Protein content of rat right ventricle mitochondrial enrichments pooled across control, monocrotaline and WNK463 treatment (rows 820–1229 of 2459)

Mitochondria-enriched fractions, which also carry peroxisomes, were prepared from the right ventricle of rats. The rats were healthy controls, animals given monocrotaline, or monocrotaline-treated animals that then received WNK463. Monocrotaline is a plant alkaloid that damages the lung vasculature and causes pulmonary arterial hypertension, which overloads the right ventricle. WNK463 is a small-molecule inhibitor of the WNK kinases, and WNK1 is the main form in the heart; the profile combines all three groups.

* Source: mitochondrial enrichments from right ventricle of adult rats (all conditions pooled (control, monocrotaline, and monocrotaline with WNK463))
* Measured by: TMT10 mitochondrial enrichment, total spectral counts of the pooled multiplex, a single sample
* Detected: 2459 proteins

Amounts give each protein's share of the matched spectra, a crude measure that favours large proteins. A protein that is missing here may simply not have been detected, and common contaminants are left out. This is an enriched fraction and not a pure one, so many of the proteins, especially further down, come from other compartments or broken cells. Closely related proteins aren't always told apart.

| Gene | Protein | Abundance (ppm) |
| --- | --- | --- |
| Lrpap1 | Alpha-2-macroglobulin receptor-associated protein | 270 |
| Lasp1 | LIM and SH3 domain protein 1 | 270 |
| Bcam | Basal cell adhesion molecule | 270 |
| Tpp1 | Tripeptidyl-peptidase 1 | 270 |
| Hspb6 | Heat shock protein beta-6 | 270 |
| Lum | Lumican | 270 |
| Psme2 | Proteasome activator complex subunit 2 | 270 |
| Fahd2a | Oxaloacetate tautomerase Fahd2a, mitochondrial | 270 |
| D3Z874 | Uncharacterized protein | 270 |
| Ckb | Creatine kinase B-type | 270 |
| Ndufb7 | NADH dehydrogenase (Ubiquinone) 1 beta subcomplex, 7 (Predicted) | 270 |
| Ndufb6 | NADH dehydrogenase (Ubiquinone) 1 beta subcomplex, 6 (Predicted) | 270 |
| Rpl37 | Large ribosomal subunit protein eL37 | 270 |
| Bag2 | Bcl2-associated athanogene 2 | 270 |
| Bche | Carboxylic ester hydrolase | 250 |
| Rps14 | Small ribosomal subunit protein uS11 | 250 |
| Ca2 | Carbonic anhydrase 2 | 250 |
| Ran | GTP-binding nuclear protein Ran | 250 |
| Abcb10 | ATP-binding cassette subfamily B member 10 | 250 |
| Fabp4 | Fabp4 protein | 250 |
| Dpp7 | Dipeptidyl peptidase 2 | 250 |
| Ube2n | Ubiquitin-conjugating enzyme E2 N | 250 |
| Dnajc3 | DnaJ homolog subfamily C member 3 | 250 |
| Pdp1 | Protein phosphatase 2C, magnesium dependent, catalytic subunit, isoform CRA_a | 250 |
| Surf4 | Surfeit locus protein 1 | 250 |
| G3bp1 | G3BP stress granule assembly factor 1 | 250 |
| Pdlim5 | PDZ and LIM domain protein 5 | 250 |
| Ecsit | Evolutionarily conserved signaling intermediate in Toll pathway, mitochondrial | 250 |
| Snx3 | Sorting nexin-3 | 250 |
| Sec31a | Protein transport protein Sec31A | 250 |
| Aimp1 | Aminoacyl tRNA synthetase complex-interacting multifunctional protein 1 | 250 |
| Acadsb | Short/branched chain specific acyl-CoA dehydrogenase, mitochondrial | 250 |
| Pcmt1 | Protein-L-isoaspartate(D-aspartate) O-methyltransferase | 250 |
| Lgals1 | Galectin-1 | 250 |
| Hint2 | Histidine triad nucleotide binding protein 2 (Predicted), isoform CRA_a | 250 |
| Mlip | Muscular LMNA-interacting protein | 250 |
| Rtn4ip1 | Reticulon 4-interacting protein 1 | 250 |
| Hrg | Histidine-rich glycoprotein | 250 |
| Lgals3 | Galectin-3 | 250 |
| S100a8 | Protein S100-A8 | 250 |
| Itsn1 | Intersectin-1 | 250 |
| Itgb3 | Integrin beta-3 | 250 |
| Farsb | Phenylalanyl-tRNA synthetase subunit beta | 250 |
| Atp6v1b2 | V-type proton ATPase subunit B, brain isoform | 250 |
| Thbs1 | Thrombospondin 1 | 250 |
| Adssl1 | Adenylosuccinate synthetase isozyme 1 | 250 |
| Spcs2 | Signal peptidase complex subunit 2 | 250 |
| Kank2 | KN motif and ankyrin repeat domain-containing protein 2 | 250 |
| Itga2b | Integrin subunit alpha 2b | 250 |
| Eif2s3y | Eukaryotic translation initiation factor 2 subunit 3, Y-linked | 250 |
| Asph | Aspartyl/asparaginyl beta-hydroxylase | 250 |
| Nono | Non-POU domain-containing octamer-binding protein | 250 |
| Rab1A | Ras-related protein Rab-1A | 250 |
| Cisd3 | CDGSH iron sulfur domain 3 | 250 |
| Ywhaz | 14-3-3 protein zeta/delta | 250 |
| Ppia | Peptidyl-prolyl cis-trans isomerase | 250 |
| C7 | Complement C7 | 250 |
| Emc1 | ER membrane protein complex subunit 1 | 250 |
| Atp6v0d1 | V-type proton ATPase subunit | 250 |
| Ndufaf2 | NADH:ubiquinone oxidoreductase complex assembly factor 2 | 250 |
| Map7d1 | MAP7 domain-containing 1 | 250 |
| Plod1 | Procollagen-lysine,2-oxoglutarate 5-dioxygenase 1 | 250 |
| Prdx2 | Peroxiredoxin-2 | 250 |
| Pabpc4 | Polyadenylate-binding protein | 250 |
| Ehbp1l1 | EH domain-binding protein 1-like 1 | 250 |
| Synpo2 | Synaptopodin-2 | 250 |
| Man2b1 | Alpha-mannosidase | 250 |
| Ctnnb1 | Catenin beta-1 | 250 |
| Serpina3n | Serine protease inhibitor A3N | 250 |
| Pxdn | Peroxidasin | 250 |
| Hnrnpa2b1 | Heterogeneous nuclear ribonucleoproteins A2/B1 | 250 |
| Snx5 | Sorting nexin-5 | 250 |
| Mrpl58 | Mitochondrial ribosomal protein L58 | 250 |
| Mia2 | MIA SH3 domain ER export factor 2 | 250 |
| Chchd6 | MICOS complex subunit Mic25 | 250 |
| LOC108348180 | Signal recognition particle subunit SRP72 | 250 |
| Dglucy | D-glutamate cyclase | 250 |
| Acbd3 | Golgi resident protein GCP60 | 250 |
| Pacsin3 | Protein kinase C and casein kinase substrate in neurons 3 | 250 |
| rCG_63270 | Transcription factor BTF3 | 250 |
| Col1a1 | Collagen alpha-1(I) chain | 250 |
| Atp2b1 | Plasma membrane calcium-transporting ATPase 1 | 250 |
| Rpl15 | Large ribosomal subunit protein eL15 | 250 |
| Hibch | 3-hydroxyisobutyryl-CoA hydrolase, mitochondrial | 250 |
| C9 | Complement component C9 | 250 |
| Fyco1 | FYVE and coiled-coil domain containing 1 (Predicted) | 250 |
| Mrps5 | Mitochondrial ribosomal protein S5 | 250 |
| Eef1a1 | Elongation factor 1-alpha 1 | 250 |
| Cand1 | Cullin-associated NEDD8-dissociated protein 1 | 250 |
| Colec12 | Collectin-12 | 250 |
| Romo1 | RCG37250, isoform CRA_a | 250 |
| Psmd2 | 26S proteasome non-ATPase regulatory subunit 2 | 250 |
| Rps20 | 40S ribosomal protein S20 | 250 |
| Rac1 | Ras-related C3 botulinum toxin substrate 1 | 250 |
| Slc25a34 | Solute carrier family 25 member 34 | 250 |
| Nras | GTPase NRas | 250 |
| Ndufaf3 | NADH dehydrogenase [ubiquinone] 1 alpha subcomplex assembly factor 3 | 250 |
| Q642A4 | UPF0598 protein C8orf82 homolog | 230 |
| Rpl30 | Large ribosomal subunit protein eL30 | 230 |
| Gnb2 | Guanine nucleotide-binding protein G(I)/G(S)/G(T) subunit beta-2 | 230 |
| Pgrmc2 | Membrane-associated progesterone receptor component 2 | 230 |
| Cyb5a | Cytochrome b5 | 230 |
| Anp32a | Acidic leucine-rich nuclear phosphoprotein 32 family member A | 230 |
| Pcbp2 | Poly(rC)-binding protein 2 | 230 |
| Rpl23 | Large ribosomal subunit protein uL14 | 230 |
| Pon1 | Serum paraoxonase/arylesterase 1 | 230 |
| Pecr | Peroxisomal trans-2-enoyl-CoA reductase | 230 |
| Caprin1 | Caprin-1 | 230 |
| Maip1 | m-AAA protease-interacting protein 1, mitochondrial | 230 |
| Tmem186 | Transmembrane protein 186 | 230 |
| Psma6 | Proteasome subunit alpha type-6 | 230 |
| Clec10a | C-type lectin domain family 10 member A | 230 |
| Psma4 | Proteasome subunit alpha type-4 | 230 |
| Apoc1 | Apolipoprotein C-I | 230 |
| Mrpl43 | Mitochondrial ribosomal protein L43 | 230 |
| Mtarc2 | Mitochondrial amidoxime reducing component 2 | 230 |
| Htra2 | HtrA serine peptidase 2 | 230 |
| Rpl12 | Large ribosomal subunit protein uL11 | 230 |
| Rpl18 | Large ribosomal subunit protein eL18 | 230 |
| Rab10 | RAB10, member RAS oncogene family | 230 |
| Hspa1a | Heat shock 70 kDa protein 1A | 230 |
| Rps5 | Small ribosomal subunit protein uS7 | 230 |
| Ubxn1 | UBX domain-containing protein 1 | 230 |
| Mapk3 | Mitogen-activated protein kinase 3 | 230 |
| Vars1 | Valine--tRNA ligase | 230 |
| Akr1a1 | Aldo-keto reductase family 1 member A1 | 230 |
| Pmpca | Mitochondrial-processing peptidase subunit alpha | 230 |
| Slc25a21 | Mitochondrial 2-oxodicarboxylate carrier | 230 |
| Dab2 | Disabled homolog 2 | 230 |
| Vps13c | Vacuolar protein sorting 13 homolog C | 230 |
| Sfpq | Splicing factor proline and glutamine rich | 230 |
| D3ZLD5 | Golgin A3 | 230 |
| Mthfd1l | Methylenetetrahydrofolate dehydrogenase (NADP+-dependent) 1-like | 230 |
| Selenbp1 | Methanethiol oxidase | 230 |
| Pdlim7 | PDZ and LIM domain protein 7 | 230 |
| Dbnl | Drebrin-like protein | 230 |
| Septin2 | Septin-2 | 230 |
| Abcf1 | ATP-binding cassette sub-family F member 1 | 230 |
| Ap1b1 | AP-1 complex subunit beta-1 | 230 |
| Apmap | Adipocyte plasma membrane-associated protein | 230 |
| Hp | Haptoglobin | 230 |
| Sqor | Sqrdl protein | 230 |
| Agps | Alkyldihydroxyacetonephosphate synthase, peroxisomal | 230 |
| Snap23 | Synaptosomal-associated protein 23 | 230 |
| Psma1 | Proteasome subunit alpha type-1 | 230 |
| Map2k2 | Dual specificity mitogen-activated protein kinase kinase 2 | 230 |
| Pgd | 6-phosphogluconate dehydrogenase, decarboxylating | 230 |
| Itgam | Integrin alpha M | 230 |
| Cast | Calpastatin | 230 |
| Atp6v0a1 | V-type proton ATPase 116 kDa subunit a 1 | 230 |
| Dars1 | Aspartate--tRNA ligase, cytoplasmic | 230 |
| Mrps30 | Mitochondrial ribosomal protein S30 | 230 |
| Rsu1 | Ras suppressor protein 1 | 230 |
| Strn3 | Striatin-3 | 230 |
| Nherf2 | Na(+)/H(+) exchange regulatory cofactor NHE-RF | 230 |
| Slc27a1 | Long-chain fatty acid transport protein 1 | 230 |
| Dync1li2 | Dynein light intermediate chain | 230 |
| Fermt2 | Fermitin family homolog 2 (Drosophila) | 230 |
| Kars1 | Lysine--tRNA ligase | 230 |
| Set | Protein SET | 230 |
| Mcam | Cell surface glycoprotein MUC18 | 230 |
| Rpl10 | Large ribosomal subunit protein uL16 | 230 |
| Niban1 | Protein Niban 1 | 230 |
| Mrpl9 | Large ribosomal subunit protein bL9m | 230 |
| Aco1 | Cytoplasmic aconitate hydratase | 230 |
| Zc3h15 | Zinc finger CCCH domain-containing protein 15 | 230 |
| Aspscr1 | ASPSCR1 tether for SLC2A4, UBX domain-containing | 230 |
| Nedd4 | E3 ubiquitin-protein ligase NEDD4 | 230 |
| Stt3a | STT3 oligosaccharyltransferase complex catalytic subunit A | 230 |
| Eif3c | Eukaryotic translation initiation factor 3 subunit C | 230 |
| Hspa12b | Heat shock protein family A (Hsp70) member 12B | 230 |
| Acot11 | Acyl-CoA thioesterase 11 | 230 |
| Pgrmc1 | Membrane-associated progesterone receptor component 1 | 210 |
| Rpl34 | Large ribosomal subunit protein eL34 | 210 |
| Rrad | GTP-binding protein | 210 |
| Cd44 | CD44 antigen | 210 |
| Uqcc2 | Ubiquinol-cytochrome-c reductase complex assembly factor 2 | 210 |
| Scarb2 | Lysosome membrane protein 2 | 210 |
| Col6a6 | Collagen type VI alpha 6 chain | 210 |
| Rpl36a | Large ribosomal subunit protein eL42 | 210 |
| LOC100360057 | 60S ribosomal protein L22 | 210 |
| Nmt1 | Glycylpeptide N-tetradecanoyltransferase 1 | 210 |
| Arpc4 | Actin-related protein 2/3 complex subunit 4 | 210 |
| Cybb | Cytochrome b-245 beta chain | 210 |
| Serpinb6a | Serine (Or cysteine) peptidase inhibitor, clade B, member 6a | 210 |
| Hsd17b8 | (3R)-3-hydroxyacyl-CoA dehydrogenase | 210 |
| Mtfp1 | Mitochondrial fission process 1 | 210 |
| Arhgdia | Rho GDP-dissociation inhibitor 1 | 210 |
| Marcks | Myristoylated alanine-rich C-kinase substrate | 210 |
| Tst | Thiosulfate sulfurtransferase | 210 |
| Stmn1 | Stathmin | 210 |
| Pros1 | Vitamin K-dependent protein S | 210 |
| Ubxn4 | UBX domain-containing protein 4 | 210 |
| Txndc12 | Thioredoxin domain-containing protein 12 | 210 |
| Rab5c | RAB5C, member RAS oncogene family | 210 |
| Fxr2 | FMR1 autosomal homolog 2 | 210 |
| Eif4b | Eukaryotic translation initiation factor 4B | 210 |
| Suox | Sulfite oxidase, mitochondrial | 210 |
| Dync1li1 | Dynein light intermediate chain | 210 |
| Itga6 | Integrin subunit alpha 6 | 210 |
| Coa7 | Cytochrome c oxidase assembly factor 7 | 210 |
| Mcur1 | Mitochondrial calcium uniporter regulator 1 | 210 |
| Ubap2 | Ubiquitin-associated protein 2 | 210 |
| Rab3gap1 | Rab3 GTPase-activating protein catalytic subunit | 210 |
| Mrpl15 | Mitochondrial ribosomal protein L15 | 210 |
| Cyfip1 | Cytoplasmic FMR1-interacting protein | 210 |
| Lman1 | Protein ERGIC-53 | 210 |
| Nploc4 | Nuclear protein localization protein 4 homolog | 210 |
| Ptcd3 | Pentatricopeptide repeat domain 3 | 210 |
| Aldh1a1 | Aldehyde dehydrogenase 1A1 | 210 |
| Gspt1 | Eukaryotic peptide chain release factor GTP-binding subunit ERF3B-like | 210 |
| Nherf1 | Na(+)/H(+) exchange regulatory cofactor NHE-RF1 | 210 |
| Txndc5 | Thioredoxin domain-containing protein 5 | 210 |
| Inpp5a | Inositol polyphosphate-5-phosphatase A | 210 |
| Zyx | Zyxin | 210 |
| S100a4 | Protein S100-A4 | 210 |
| Ppif | Peptidyl-prolyl cis-trans isomerase F, mitochondrial | 210 |
| Pgam5 | Serine/threonine-protein phosphatase PGAM5, mitochondrial | 210 |
| Coq5 | 2-methoxy-6-polyprenyl-1,4-benzoquinol methylase, mitochondrial | 210 |
| Hexb | Beta-hexosaminidase subunit beta | 210 |
| Dlg1 | Disks large homolog 1 | 210 |
| Ccdc90b | Coiled-coil domain-containing protein 90B, mitochondrial | 210 |
| Cux1 | Homeobox protein cut-like 1 | 210 |
| Pc | Pyruvate carboxylase, mitochondrial | 210 |
| Lama5 | Laminin subunit alpha 5 | 210 |
| Dag1 | Dystroglycan 1 | 210 |
| Myo18a | Unconventional myosin-XVIIIa | 210 |
| Cyb5r1 | NADH-cytochrome b5 reductase | 210 |
| Sri | LOC683667 protein | 210 |
| Sco1 | SCO cytochrome c oxidase assembly protein 1 | 210 |
| Apoc2 | Apolipoprotein C-II | 210 |
| Lrrc57 | Leucine-rich repeat-containing protein 57 | 210 |
| Cbr1 | Carbonyl reductase [NADPH] 1 | 210 |
| Col3a1 | Collagen alpha-1(III) chain | 210 |
| Ces1c | Carboxylesterase 1C | 210 |
| Atic | Bifunctional purine biosynthesis protein ATIC | 210 |
| Coro1b | Coronin | 210 |
| Atxn2 | Ataxin 2 | 210 |
| Arhgap1 | Rho GTPase-activating protein 1 | 210 |
| Mrpl28 | Mitochondrial ribosomal protein L28 | 210 |
| Abce1 | ATP-binding cassette subfamily E member 1 | 210 |
| Itih3 | Inter-alpha-trypsin inhibitor heavy chain H3 | 210 |
| Gys1 | Glycogen [starch] synthase, muscle | 210 |
| Ola1 | Obg-like ATPase 1 | 210 |
| Trdn | Triadin | 210 |
| Rab13 | Ras-related protein Rab-13 | 210 |
| Prrc1 | Protein PRRC1 | 210 |
| Akap12 | A-kinase anchor protein 12 | 210 |
| Snx1 | Sorting nexin-1 | 210 |
| Timm9 | Mitochondrial import inner membrane translocase subunit Tim9 | 210 |
| Tesc | Tescalcin | 210 |
| Lman2 | Lectin, mannose-binding 2 | 210 |
| Sh3kbp1 | SH3 domain-containing kinase-binding protein 1 | 210 |
| Rhot1 | Ras homolog family member T1 | 210 |
| Clta | Clathrin light chain A | 210 |
| Qars1 | Glutamine--tRNA ligase | 210 |
| Gnas | Guanine nucleotide-binding protein G(s) subunit alpha isoforms XLas | 210 |
| Copg1 | Coatomer subunit gamma-1 | 210 |
| Timm8b | Mitochondrial import inner membrane translocase subunit Tim8 B | 210 |
| Ap3b1 | AP-3 complex subunit beta | 210 |
| Ctnnd1 | Catenin (Cadherin associated protein), delta 1 (Predicted), isoform CRA_a | 210 |
| Ptgfrn | Prostaglandin F2 receptor negative regulator | 210 |
| Psmd11 | 26S proteasome non-ATPase regulatory subunit 11 | 210 |
| Psma5 | Proteasome subunit alpha type-5 | 190 |
| Fbn1 | Fibrillin 1 | 190 |
| Tmed4 | Transmembrane emp24 protein transport domain containing 4 (Predicted), isoform CRA_b | 190 |
| Agpat3 | 1-acylglycerol-3-phosphate O-acyltransferase 3 | 190 |
| Eif3f | Eukaryotic translation initiation factor 3 subunit F | 190 |
| Mrpl21 | Mitochondrial ribosomal protein L21 | 190 |
| Tomm5 | RCG54790, isoform CRA_c | 190 |
| Ndufaf6 | NADH dehydrogenase (ubiquinone) complex I, assembly factor 6 | 190 |
| Tars2 | Threonine--tRNA ligase, mitochondrial | 190 |
| Lypla1 | Acyl-protein thioesterase 1 | 190 |
| Sbds | Ribosome maturation protein SBDS | 190 |
| A0A0G2K0X8 |  | 190 |
| Mrpl40 | Large ribosomal subunit protein mL40 | 190 |
| Cd5l | CD5 antigen-like | 190 |
| Rras2 | RAS-related 2 | 190 |
| Ghitm | Growth hormone-inducible transmembrane protein | 190 |
| Ddah2 | Putative hydrolase DDAH2 | 190 |
| Macrod1 | ADP-ribose glycohydrolase MACROD1 | 190 |
| Vps45 | Vacuolar protein sorting-associated protein 45 | 190 |
| Fam3c | Protein FAM3C | 190 |
| Lmo7 | LIM domain 7 | 190 |
| F13a1 | Coagulation factor XIII A chain | 190 |
| Sorbs2 | Sorbin and SH3 domain-containing protein 2 | 190 |
| Pnpla8 | Calcium-independent phospholipase A2-gamma | 190 |
| Ppp1r3a | Protein phosphatase 1, regulatory subunit 3A | 190 |
| Klhl31 | Kelch-like family member 31 | 190 |
| Copg2 | Coatomer subunit gamma | 190 |
| Cand2 | Cullin-associated NEDD8-dissociated protein 2 | 190 |
| St13 | Hsc70-interacting protein | 190 |
| Pak2 | Serine/threonine-protein kinase PAK 2 | 190 |
| Mrpl17 | Large ribosomal subunit protein bL17m | 190 |
| Stxbp3 | Syntaxin binding protein 3, isoform CRA_a | 190 |
| Mtdh | Protein LYRIC | 190 |
| Atp5mk | ATP synthase F(0) complex subunit k, mitochondrial | 190 |
| Tnnc1 | Cardiac troponin C | 190 |
| Nucb2 | Nucleobindin-2 | 190 |
| Stxbp1 | Syntaxin-binding protein 1 | 190 |
| Cacnb2 | Voltage-dependent L-type calcium channel subunit beta-2 | 190 |
| Nckap1 | Nck-associated protein 1 | 190 |
| Myl12b | Myosin regulatory light chain 12B | 190 |
| Rhot2 | Mitochondrial Rho GTPase 2 | 190 |
| Nln | Neurolysin, mitochondrial | 190 |
| Slk | RCG57812, isoform CRA_b | 190 |
| Enpp1 | Ectonucleotide pyrophosphatase/phosphodiesterase family member 1 | 190 |
| Abcd3 | ATP-binding cassette sub-family D member 3 | 190 |
| Mrps22 | Mitochondrial ribosomal protein S22 | 190 |
| Nfs1 | Cysteine desulfurase | 190 |
| Nit2 | Omega-amidase NIT2 | 190 |
| Ppp1r7 | Protein phosphatase 1 regulatory subunit 7 | 190 |
| Lmcd1 | LIM and cysteine-rich domains 1 | 190 |
| Ccdc47 | PAT complex subunit CCDC47 | 190 |
| Tbrg4 | FAST kinase domain-containing protein 4 | 190 |
| Yars2 | Tyrosine--tRNA ligase, mitochondrial | 190 |
| Man2a1 | Alpha-mannosidase 2 | 190 |
| Psap | Prosaposin | 190 |
| Add3 | Gamma-adducin | 190 |
| Mrpl49 | Large ribosomal subunit protein mL49 | 190 |
| Psmb6 | Proteasome subunit beta type-6 | 190 |
| Sirt2 | NAD-dependent protein deacetylase sirtuin-2 | 190 |
| Lims1 | LIM and senescent cell antigen-like-containing domain protein | 190 |
| Mrpl27 | Mitochondrial ribosomal protein L27 | 190 |
| Cisd2 | CDGSH iron sulfur domain 2 | 190 |
| Gyg1 | Glycogenin-1 | 190 |
| Pgls | 6-phosphogluconolactonase | 190 |
| Mrps36 | Mitochondrial ribosomal protein S36 | 190 |
| S100a10 | Protein S100-A10 | 190 |
| Fth1 | Ferritin heavy chain | 190 |
| Atp5f1e | ATP synthase F(1) complex subunit epsilon, mitochondrial | 190 |
| Epdr1 | Mammalian ependymin-related protein 1 | 190 |
| Art3 | NAD(P)(+)--arginine ADP-ribosyltransferase | 190 |
| Lamtor1 | Ragulator complex protein LAMTOR1 | 190 |
| Rtraf | RNA transcription, translation and transport factor | 190 |
| Atp6v1a | ATPase H+-transporting V1 subunit A | 190 |
| Rbm14 | RCG48334, isoform CRA_e | 190 |
| Stx7 | Syntaxin-7 | 190 |
| Cd74 | H-2 class II histocompatibility antigen gamma chain | 190 |
| Ahcy | Adenosylhomocysteinase | 190 |
| Adh5 | Alcohol dehydrogenase class-3 | 190 |
| Gsta4 | Glutathione S-transferase alpha-4 | 190 |
| Dpep1 | Dipeptidase 1 | 190 |
| Eif2s1 | Eukaryotic translation initiation factor 2 subunit 1 | 190 |
| Fkbp8 | Peptidyl-prolyl cis-trans isomerase FKBP8 | 190 |
| Tubb3 | Tubulin beta-3 chain | 190 |
| Clic1 | Chloride intracellular channel protein 1 | 190 |
| Plod2 | Procollagen-lysine,2-oxoglutarate 5-dioxygenase 2 | 190 |
| Ipo5 | Importin 5 | 190 |
| Cluh | Clustered mitochondria protein homolog | 190 |
| Col18a1 | Collagen type XVIII alpha 1 chain | 190 |
| Tefm | Transcription elongation factor, mitochondrial | 190 |
| Psma7 | Proteasome subunit alpha type | 190 |
| Dap3 | Death-associated protein 3 | 190 |
| Wasf2 | WASP family member 2 | 190 |
| Cul5 | Cullin-5 | 190 |
| Foxred1 | FAD-dependent oxidoreductase domain containing 1 | 190 |
| Mrpl19 | Mitochondrial ribosomal protein L19 | 190 |
| Dguok | Deoxyguanosine kinase | 190 |
| Niban2 | Protein Niban 2 | 190 |
| Mrps35 | Mitochondrial ribosomal protein S35 | 190 |
| Ahcyl2 | Adenosylhomocysteinase-like 2 | 190 |
| Nufip2 | Nuclear FMR1-interacting protein 2 | 190 |
| Bckdhb | 2-oxoisovalerate dehydrogenase subunit beta, mitochondrial | 170 |
| Lamp1 | Lysosome-associated membrane glycoprotein 1 | 170 |
| Mtfr1l | Mitochondrial fission regulator 1-like | 170 |
| Cox14 | Cytochrome c oxidase assembly protein COX14 | 170 |
| Capza2 | F-actin-capping protein subunit alpha-2 | 170 |
| Lamp2 | Lysosome-associated membrane glycoprotein 2 | 170 |
| Zfp706 | Zinc finger protein 706 | 170 |
| Apoc3 | Apolipoprotein C-III | 170 |
| C1qc | Complement C1q subcomponent subunit C | 170 |
| Ctsa | Carboxypeptidase | 170 |
| Oxnad1 | Oxidoreductase NAD-binding domain containing 1 (Predicted), isoform CRA_a | 170 |
| Rab21 | Ras-related protein Rab-21 | 170 |
| Ndufa1 | NADH:ubiquinone oxidoreductase subunit A1 | 170 |
| Srp54 | Signal recognition particle subunit SRP54 | 170 |
| Prps1 | Ribose-phosphate pyrophosphokinase 1 | 170 |
| Pura | Transcriptional activator protein Pur-alpha | 170 |
| Rpl36l7 | Large ribosomal subunit protein eL36 | 170 |
| Mrpl57 | Mitochondrial ribosomal protein 63 | 170 |
| LOC100912618 | Ubiquitin-conjugating enzyme E2 V1 | 170 |
| Bcl2l13 | BCL2-like 13 | 170 |
| Abhd11 | Abhydrolase domain-containing 11 | 170 |
| Trak1 | Similar to 106 kDa O-GlcNAc transferase-interacting protein (Predicted), isoform CRA_a | 170 |
| Sgcd | Sarcoglycan, delta | 170 |
| Psmb5 | Proteasome subunit beta | 170 |
| Pcbd2 | Pterin-4 alpha-carbinolamine dehydratase 2 | 170 |
| B2m | Beta-2-microglobulin | 170 |
| Mcpt1 | Mast cell protease 1 | 170 |
| Camk2d | Calcium/calmodulin-dependent protein kinase type II subunit delta | 170 |
| Aprt | Adenine phosphoribosyltransferase | 170 |
| Plaa | Phospholipase A-2-activating protein | 170 |
| Ykt6 | Synaptobrevin homolog YKT6 | 170 |
| Hnrnpab | CArG-binding factor A | 170 |
| Naxe | NAD(P)H-hydrate epimerase | 170 |
| Erap1 | Aminopeptidase | 170 |
| Arfip1 | Arfaptin-1 | 170 |
| Tpd52 | Tumor protein D52 | 170 |
| Tm9sf3 | Transmembrane 9 superfamily member | 170 |
| Hccs | Cytochrome c heme lyase | 170 |
| Blvrb | Biliverdin reductase B | 170 |
| Tmem11 | Transmembrane protein 11, mitochondrial | 170 |
| Armc1 | Armadillo repeat-containing protein 1 | 170 |
| Mecr | Enoyl-[acyl-carrier-protein] reductase, mitochondrial | 170 |
| Dusp3 | Dual specificity protein phosphatase | 170 |
| Pex19 | Peroxisomal biogenesis factor 19 | 170 |
| Gls | Glutaminase kidney isoform, mitochondrial | 170 |
| G3bp2 | G3BP stress granule assembly factor 2 | 170 |
| Gng5 | Guanine nucleotide-binding protein subunit gamma | 170 |